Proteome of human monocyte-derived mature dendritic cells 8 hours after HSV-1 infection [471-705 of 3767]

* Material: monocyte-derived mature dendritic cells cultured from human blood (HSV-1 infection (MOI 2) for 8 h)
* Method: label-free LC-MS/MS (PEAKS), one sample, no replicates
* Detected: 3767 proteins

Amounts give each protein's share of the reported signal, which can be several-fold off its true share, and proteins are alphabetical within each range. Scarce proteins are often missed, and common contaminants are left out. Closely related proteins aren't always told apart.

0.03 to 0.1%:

| Gene | Accession | Protein | Matched species |
| --- | --- | --- | --- |
| ACLY | P53396 | ATP-citrate synthase | Homo sapiens |
| ACTBL2 | Q562R1 | Beta-actin-like protein 2 | Homo sapiens |
| ADH5 | P11766 | Alcohol dehydrogenase class-3 | Homo sapiens |
| AGFG2 | O95081 | Arf-GAP domain and FG repeat-containing protein 2 | Homo sapiens |
| AIFM1 | O95831 | Apoptosis-inducing factor 1, mitochondrial | Homo sapiens |
| AIMP1 | Q12904 | Aminoacyl tRNA synthase complex-interacting multifunctional protein 1 | Homo sapiens |
| AKR1B1 | P15121 | Aldo-keto reductase family 1 member B1 | Homo sapiens |
| ANKLE2 | Q86XL3 | Ankyrin repeat and LEM domain-containing protein 2 | Homo sapiens |
| APEH | P13798 | Acylamino-acid-releasing enzyme | Homo sapiens |
| APEX1 | P27695 | DNA repair nuclease/redox regulator APEX1 | Homo sapiens |
| ARHGAP1 | Q07960 | Rho GTPase-activating protein 1 | Homo sapiens |
| ATIC | P31939 | Bifunctional purine biosynthesis protein ATIC | Homo sapiens |
| ATL3 | Q6DD88 | Atlastin-3 | Homo sapiens |
| ATOX1 | O00244 | Copper transport protein ATOX1 | Homo sapiens |
| ATP5J2-PTCD1 | G3V325 | ATP5J2-PTCD1 readthrough | Homo sapiens |
| ATP5ME | P56385 | ATP synthase F(0) complex subunit e, mitochondrial | Homo sapiens |
| ATP5MG | O75964 | ATP synthase F(0) complex subunit g, mitochondrial | Homo sapiens |
| ATP6V1G1 | O75348 | V-type proton ATPase subunit G 1 | Homo sapiens |
| BSG | P35613 | Basigin | Homo sapiens |
| CLIC2 | O15247 | Chloride intracellular channel protein 2 | Homo sapiens |
| COPA | P53621 | Coatomer subunit alpha | Homo sapiens |
| COPB1 | P53618 | Coatomer subunit beta | Homo sapiens |
| COPB2 | P35606 | Coatomer subunit beta' | Homo sapiens |
| COPZ1 | F8VVA7 | Coatomer subunit zeta-1 | Homo sapiens |
| COX4I1 | P13073 | Cytochrome c oxidase subunit 4 isoform 1, mitochondrial | Homo sapiens |
| CRABP2 | P29373 | Cellular retinoic acid-binding protein 2 | Homo sapiens |
| CTSB | P07858 | Cathepsin B | Homo sapiens |
| DHX9 | Q08211 | ATP-dependent RNA helicase A | Homo sapiens |
| ELOC | E5RHG8 | Elongin-C | Homo sapiens |
| ERP44 | Q9BS26 | Endoplasmic reticulum resident protein 44 | Homo sapiens |
| ETFB | P38117 | Electron transfer flavoprotein subunit beta | Homo sapiens |
| ETHE1 | O95571 | Persulfide dioxygenase ETHE1, mitochondrial | Homo sapiens |
| FKBP2 | P26885 | Peptidyl-prolyl cis-trans isomerase FKBP2 | Homo sapiens |
| FNBP1 | Q96RU3 | Formin-binding protein 1 | Homo sapiens |
| GALM | Q96C23 | Galactose mutarotase | Homo sapiens |
| GARS1 | P41250 | Glycine--tRNA ligase | Homo sapiens |
| gE | P04488 | Envelope glycoprotein E | Human herpesvirus 1 |
| GSPT1 | P15170 | Eukaryotic peptide chain release factor GTP-binding subunit ERF3A | Homo sapiens |
| H6PD | O95479 | GDH/6PGL endoplasmic bifunctional protein | Homo sapiens |
| HMGB2 | P26583 | High mobility group protein B2 | Homo sapiens |
| IL1RN | P18510 | Interleukin-1 receptor antagonist protein | Homo sapiens |
| ITGAM | P11215 | Integrin alpha-M | Homo sapiens |
| ITGAX | H3BN02 | Integrin alpha-X | Homo sapiens |
| KARS1 | Q15046 | Lysine--tRNA ligase | Homo sapiens |
| KCTD12 | Q96CX2 | BTB/POZ domain-containing protein KCTD12 | Homo sapiens |
| LGALS9 | O00182 | Galectin-9 | Homo sapiens |
| LMAN1 | P49257 | Protein ERGIC-53 | Homo sapiens |
| LPXN | O60711 | Leupaxin | Homo sapiens |
| MAT2A | P31153 | S-adenosylmethionine synthase isoform type-2 | Homo sapiens |
| MBOAT7 | Q96N66 | Membrane-bound acylglycerophosphatidylinositol O-acyltransferase MBOAT7 | Homo sapiens |
| METTL7A | H0YI09 | Methyltransferase-like protein 7A | Homo sapiens |
| MGST1 | P10620 | Microsomal glutathione S-transferase 1 | Homo sapiens |
| MOB3A | Q96BX8 | MOB kinase activator 3A | Homo sapiens |
| MT-CO2 | P00403 | Cytochrome c oxidase subunit 2 | Homo sapiens |
| MTHFD2 | P13995 | Bifunctional methylenetetrahydrofolate dehydrogenase/cyclohydrolase, mitochondrial | Homo sapiens |
| MVD | P53602 | Diphosphomevalonate decarboxylase | Homo sapiens |
| MYCBP | Q99417 | c-Myc-binding protein | Homo sapiens |
| NARS1 | O43776 | Asparagine--tRNA ligase, cytoplasmic | Homo sapiens |
| NDUFAB1 | O14561 | Acyl carrier protein, mitochondrial | Homo sapiens |
| NONO | Q15233 | Non-POU domain-containing octamer-binding protein | Homo sapiens |
| NPEPPS | E9PLK3 | Puromycin-sensitive aminopeptidase | Homo sapiens |
| NSF | I3L0N3 | Vesicle-fusing ATPase | Homo sapiens |
| PACSIN2 | Q9UNF0 | Protein kinase C and casein kinase substrate in neurons protein 2 | Homo sapiens |
| PDCD6IP | Q8WUM4 | Programmed cell death 6-interacting protein | Homo sapiens |
| PLEC | Q15149 | Plectin | Homo sapiens |
| PSMB3 | P49720 | Proteasome subunit beta type-3 | Homo sapiens |
| PSMB8 | P28062 | Proteasome subunit beta type-8 | Homo sapiens |
| PSMD2 | Q13200 | 26S proteasome non-ATPase regulatory subunit 2 | Homo sapiens |
| RAB10 | P61026 | Ras-related protein Rab-10 | Homo sapiens |
| RALY | Q9UKM9 | RNA-binding protein Raly | Homo sapiens |
| RANBP1 | P43487 | Ran-specific GTPase-activating protein | Homo sapiens |
| RAP1B | P61224 | Ras-related protein Rap-1b | Homo sapiens |
| REEP5 | Q00765 | Receptor expression-enhancing protein 5 | Homo sapiens |
| RPL24 | C9JNW5 | 60S ribosomal protein L24 | Homo sapiens |
| RPL27A | E9PJD9 | 60S ribosomal protein L27a | Homo sapiens |
| RPL36 | Q9Y3U8 | Large ribosomal subunit protein eL36 | Homo sapiens |
| RPL38 | P63173 | Large ribosomal subunit protein eL38 | Homo sapiens |
| RPS13 | P62277 | Small ribosomal subunit protein uS15 | Homo sapiens |
| RPS14 | P62263 | Small ribosomal subunit protein uS11 | Homo sapiens |
| RPS16 | P62249 | Small ribosomal subunit protein uS9 | Homo sapiens |
| RPS18 | P62269 | Small ribosomal subunit protein uS13 | Homo sapiens |
| RPS19 | P39019 | Small ribosomal subunit protein eS19 | Homo sapiens |
| RPS20 | P60866 | Small ribosomal subunit protein uS10 | Homo sapiens |
| RSU1 | Q15404 | Ras suppressor protein 1 | Homo sapiens |
| SCP2 | P22307 | Sterol carrier protein 2 | Homo sapiens |
| SEPTIN9 | Q9UHD8 | Septin-9 | Homo sapiens |
| SERBP1 | Q8NC51 | SERPINE1 mRNA-binding protein 1 | Homo sapiens |
| SLC25A6 | P12236 | ADP/ATP translocase 3 | Homo sapiens |
| SNX2 | O60749 | Sorting nexin-2 | Homo sapiens |
| SRSF2 | J3QL05 | Serine/arginine-rich-splicing factor 2 | Homo sapiens |
| SSBP1 | Q04837 | Single-stranded DNA-binding protein, mitochondrial | Homo sapiens |
| SSR1 | P43307 | Translocon-associated protein subunit alpha | Homo sapiens |
| STK4 | Q13043 | Serine/threonine-protein kinase 4 | Homo sapiens |
| SYNGR2 | O43760 | Synaptogyrin-2 | Homo sapiens |
| TBXAS1 | P24557 | Thromboxane-A synthase | Homo sapiens |
| TMEM43 | Q9BTV4 | Transmembrane protein 43 | Homo sapiens |
| TMOD3 | Q9NYL9 | Tropomodulin-3 | Homo sapiens |
| TUFM | P49411 | Elongation factor Tu, mitochondrial | Homo sapiens |
| TXNDC5 | Q8NBS9 | Thioredoxin domain-containing protein 5 | Homo sapiens |
| UL46 | P10230 | Tegument protein UL46 | Human herpesvirus 1 |
| UQCRH | P07919 | Cytochrome b-c1 complex subunit 6, mitochondrial | Homo sapiens |
| VAPA | Q9P0L0 | Vesicle-associated membrane protein-associated protein A | Homo sapiens |
| XRCC5 | P13010 | X-ray repair cross-complementing protein 5 | Homo sapiens |

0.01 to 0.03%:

| Gene | Protein id | Description | Organism |
| --- | --- | --- | --- |
| ABI1 | A0A0A0MRT6 | Abl interactor 1 | Homo sapiens |
| ACP1 | P24666 | Low molecular weight phosphotyrosine protein phosphatase | Homo sapiens |
| ACTN4 | O43707 | Alpha-actinin-4 | Homo sapiens |
| AHSA1 | O95433 | Activator of 90 kDa heat shock protein ATPase homolog 1 | Homo sapiens |
| AK2 | P54819 | Adenylate kinase 2, mitochondrial | Homo sapiens |
| AKR7A2 | O43488 | Aflatoxin B1 aldehyde reductase member 2 | Homo sapiens |
| ALDH9A1 | P49189 | 4-trimethylaminobutyraldehyde dehydrogenase | Homo sapiens |
| ALYREF | E9PB61 | THO complex subunit 4 | Homo sapiens |
| AP1M1 | Q9BXS5 | AP-1 complex subunit mu-1 | Homo sapiens |
| AP2M1 | E9PFW3 | AP-2 complex subunit mu | Homo sapiens |
| ARF4 | P18085 | ADP-ribosylation factor 4 | Homo sapiens |
| ARPC3 | O15145 | Actin-related protein 2/3 complex subunit 3 | Homo sapiens |
| ATP5MK | Q96IX5 | ATP synthase F(0) complex subunit k, mitochondrial | Homo sapiens |
| ATP6V1H | Q9UI12 | V-type proton ATPase subunit H | Homo sapiens |
| BANF1 | O75531 | Barrier-to-autointegration factor | Homo sapiens |
| BTF3 | P20290 | Transcription factor BTF3 | Homo sapiens |
| CAND1 | Q86VP6 | Cullin-associated NEDD8-dissociated protein 1 | Homo sapiens |
| CAPN2 | P17655 | Calpain-2 catalytic subunit | Homo sapiens |
| CBR1 | P16152 | Carbonyl reductase [NADPH] 1 | Homo sapiens |
| CCT4 | P50991 | T-complex protein 1 subunit delta | Homo sapiens |
| CD59 | P13987 | CD59 glycoprotein | Homo sapiens |
| CD86 | H7C4F8 | T-lymphocyte activation antigen CD86 | Homo sapiens |
| CES1 | P23141 | Liver carboxylesterase 1 | Homo sapiens |
| CLTA | P09496 | Clathrin light chain A | Homo sapiens |
| CMPK1 | P30085 | UMP-CMP kinase | Homo sapiens |
| CNPY3 | Q9BT09 | Protein canopy homolog 3 | Homo sapiens |
| CPT1A | P50416 | Carnitine O-palmitoyltransferase 1, liver isoform | Homo sapiens |
| CTSL | P07711 | Procathepsin L | Homo sapiens |
| DARS1 | P14868 | Aspartate--tRNA ligase, cytoplasmic | Homo sapiens |
| DCTN2 | Q13561 | Dynactin subunit 2 | Homo sapiens |
| DDX17 | Q92841 | Probable ATP-dependent RNA helicase DDX17 | Homo sapiens |
| DHRS7 | Q9Y394 | Dehydrogenase/reductase SDR family member 7 | Homo sapiens |
| DNM2 | P50570 | Dynamin-2 | Homo sapiens |
| DST | Q03001 | Dystonin | Homo sapiens |
| DYNC1I2 | Q13409 | Cytoplasmic dynein 1 intermediate chain 2 | Homo sapiens |
| ECHS1 | P30084 | Enoyl-CoA hydratase, mitochondrial | Homo sapiens |
| EIF3I | Q13347 | Eukaryotic translation initiation factor 3 subunit I | Homo sapiens |
| EIF3J | O75822 | Eukaryotic translation initiation factor 3 subunit J | Homo sapiens |
| EIF3M | Q7L2H7 | Eukaryotic translation initiation factor 3 subunit M | Homo sapiens |
| EIF4E | P06730 | Eukaryotic translation initiation factor 4E | Homo sapiens |
| EIF6 | P56537 | Eukaryotic translation initiation factor 6 | Homo sapiens |
| ELAVL1 | Q15717 | ELAV-like protein 1 | Homo sapiens |
| ELOB | B8ZZU8 | Elongin-B | Homo sapiens |
| ERH | P84090 | Enhancer of rudimentary homolog | Homo sapiens |
| ESD | P10768 | S-formylglutathione hydrolase | Homo sapiens |
| FABP3 | S4R371 | Fatty acid-binding protein heart | Homo sapiens |
| FOCAD | Q5VW36 | Focadhesin | Homo sapiens |
| FUS | P35637 | RNA-binding protein FUS | Homo sapiens |
| GAA | P10253 | Lysosomal alpha-glucosidase | Homo sapiens |
| GLO1 | Q04760 | Lactoylglutathione lyase | Homo sapiens |
| GOT2 | P00505 | Aspartate aminotransferase, mitochondrial | Homo sapiens |
| GRHPR | Q9UBQ7 | Glyoxylate reductase/hydroxypyruvate reductase | Homo sapiens |
| HLA-DPB1 | P04440 | HLA class II histocompatibility antigen, DP beta 1 chain | Homo sapiens |
| HMGA1 | P17096 | High mobility group protein HMG-I/HMG-Y | Homo sapiens |
| HNRNPUL2 | Q1KMD3 | Heterogeneous nuclear ribonucleoprotein U-like protein 2 | Homo sapiens |
| HPRT1 | P00492 | Hypoxanthine-guanine phosphoribosyltransferase | Homo sapiens |
| HSD11B1 | P28845 | 11-beta-hydroxysteroid dehydrogenase 1 | Homo sapiens |
| IMPDH2 | P12268 | Inosine-5'-monophosphate dehydrogenase 2 | Homo sapiens |
| KIF5B | P33176 | Kinesin-1 heavy chain | Homo sapiens |
| KPNA4 | O00629 | Importin subunit alpha-3 | Homo sapiens |
| LAMP2 | P13473 | Lysosome-associated membrane glycoprotein 2 | Homo sapiens |
| LAMTOR1 | Q6IAA8 | Ragulator complex protein LAMTOR1 | Homo sapiens |
| LAMTOR3 | Q9UHA4 | Ragulator complex protein LAMTOR3 | Homo sapiens |
| LYPLA2 | O95372 | Acyl-protein thioesterase 2 | Homo sapiens |
| MAT2B | Q9NZL9 | Methionine adenosyltransferase 2 subunit beta | Homo sapiens |
| ME2 | P23368 | NAD-dependent malic enzyme, mitochondrial | Homo sapiens |
| MGLL | A0A0C4DFN3 | Monoglyceride lipase | Homo sapiens |
| MMUT | P22033 | Methylmalonyl-CoA mutase, mitochondrial | Homo sapiens |
| MOB1A | Q9H8S9 | MOB kinase activator 1A | Homo sapiens |
| MTAP | B4DUC8 | S-methyl-5'-thioadenosine phosphorylase | Homo sapiens |
| MYO1F | O00160 | Unconventional myosin-If | Homo sapiens |
| NAPA | P54920 | Alpha-soluble NSF attachment protein | Homo sapiens |
| NCEH1 | Q6PIU2 | Neutral cholesterol ester hydrolase 1 | Homo sapiens |
| NCF2 | P19878 | Neutrophil cytosol factor 2 | Homo sapiens |
| NIBAN2 | Q96TA1 | Protein Niban 2 | Homo sapiens |
| PA2G4 | Q9UQ80 | Proliferation-associated protein 2G4 | Homo sapiens |
| PAFAH1B1 | P43034 | Platelet-activating factor acetylhydrolase IB subunit beta | Homo sapiens |
| PAICS | P22234 | Bifunctional phosphoribosylaminoimidazole carboxylase/phosphoribosylaminoimidazole succinocarboxamide synthetase | Homo sapiens |
| PDHB | P11177 | Pyruvate dehydrogenase E1 component subunit beta, mitochondrial | Homo sapiens |
| PHPT1 | Q9NRX4 | 14 kDa phosphohistidine phosphatase | Homo sapiens |
| PI4K2A | Q9BTU6 | Phosphatidylinositol 4-kinase type 2-alpha | Homo sapiens |
| PITPNB | P48739 | Phosphatidylinositol transfer protein beta isoform | Homo sapiens |
| PPP1CB | P62140 | Serine/threonine-protein phosphatase PP1-beta catalytic subunit | Homo sapiens |
| PPP1R14A | Q96A00 | Protein phosphatase 1 regulatory subunit 14A | Homo sapiens |
| PPP2CA | P67775 | Serine/threonine-protein phosphatase 2A catalytic subunit alpha isoform | Homo sapiens |
| PRCP | P42785 | Lysosomal Pro-X carboxypeptidase | Homo sapiens |
| PRKAR1A | P10644 | cAMP-dependent protein kinase type I-alpha regulatory subunit | Homo sapiens |
| PRMT1 | E9PKG1 | Protein arginine N-methyltransferase 1 | Homo sapiens |
| PSMA3 | P25788 | Proteasome subunit alpha type-3 | Homo sapiens |
| PSMC2 | P35998 | 26S proteasome regulatory subunit 7 | Homo sapiens |
| PSMC6 | A0A087X2I1 | 26S protease regulatory subunit 10B | Homo sapiens |
| PSMD11 | O00231 | 26S proteasome non-ATPase regulatory subunit 11 | Homo sapiens |
| RAB18 | Q9NP72 | Ras-related protein Rab-18 | Homo sapiens |
| RAB2A | P61019 | Ras-related protein Rab-2A | Homo sapiens |
| RAB5B | P61020 | Ras-related protein Rab-5B | Homo sapiens |
| RAB6A | P20340 | Ras-related protein Rab-6A | Homo sapiens |
| RAD23B | P54727 | UV excision repair protein RAD23 homolog B | Homo sapiens |
| RAP1A | P62834 | Ras-related protein Rap-1A | Homo sapiens |
| RARS1 | P54136 | Arginine--tRNA ligase, cytoplasmic | Homo sapiens |
| RCN1 | Q15293 | Reticulocalbin-1 | Homo sapiens |
| REL | Q04864 | Proto-oncogene c-Rel | Homo sapiens |
| RPL21 | P46778 | Large ribosomal subunit protein eL21 | Homo sapiens |
| RPL30 | E5RI99 | 60S ribosomal protein L30 | Homo sapiens |
| RPL32 | F8W727 | 60S ribosomal protein L32 | Homo sapiens |
| RPL8 | E9PKZ0 | 60S ribosomal protein L8 | Homo sapiens |
| RPS10 | P46783 | Small ribosomal subunit protein eS10 | Homo sapiens |
| RPS15A | P62244 | Small ribosomal subunit protein uS8 | Homo sapiens |
| RPS28 | P62857 | Small ribosomal subunit protein eS28 | Homo sapiens |
| SEPTIN6 | Q14141 | Septin-6 | Homo sapiens |
| SGPL1 | O95470 | Sphingosine-1-phosphate lyase 1 | Homo sapiens |
| SIRPA | P78324 | Tyrosine-protein phosphatase non-receptor type substrate 1 | Homo sapiens |
| SLC25A24 | Q6NUK1 | Mitochondrial adenyl nucleotide antiporter SLC25A24 | Homo sapiens |
| SLC27A3 | X6R3N0 | Long-chain fatty acid transport protein 3 | Homo sapiens |
| SOAT1 | P35610 | Sterol O-acyltransferase 1 | Homo sapiens |
| SPCS1 | Q9Y6A9 | Signal peptidase complex subunit 1 | Homo sapiens |
| SRP14 | P37108 | Signal recognition particle 14 kDa protein | Homo sapiens |
| SSB | P05455 | Lupus La protein | Homo sapiens |
| STAT5A | P42229 | Signal transducer and activator of transcription 5A | Homo sapiens |
| STT3B | Q8TCJ2 | Dolichyl-diphosphooligosaccharide--protein glycosyltransferase subunit STT3B | Homo sapiens |
| SUMO3 | P55854 | Small ubiquitin-related modifier 3 | Homo sapiens |
| TBC1D13 | Q9NVG8 | TBC1 domain family member 13 | Homo sapiens |
| TMX1 | Q9H3N1 | Thioredoxin-related transmembrane protein 1 | Homo sapiens |
| TPP2 | P29144 | Tripeptidyl-peptidase 2 | Homo sapiens |
| TRIM28 | Q13263 | Transcription intermediary factor 1-beta | Homo sapiens |
| UBE2N | P61088 | Ubiquitin-conjugating enzyme E2 N | Homo sapiens |
| UGGT1 | Q9NYU2 | UDP-glucose:glycoprotein glucosyltransferase 1 | Homo sapiens |
| UL2 | P10186 | Uracil-DNA glycosylase | Human herpesvirus 1 |
| USO1 | O60763 | General vesicular transport factor p115 | Homo sapiens |
| VARS | A0A140T936 | Valine--tRNA ligase | Homo sapiens |
| VPS29 | Q9UBQ0 | Vacuolar protein sorting-associated protein 29 | Homo sapiens |
| WIPF1 | O43516 | WAS/WASL-interacting protein family member 1 | Homo sapiens |
| ZMPSTE24 | O75844 | CAAX prenyl protease 1 homolog | Homo sapiens |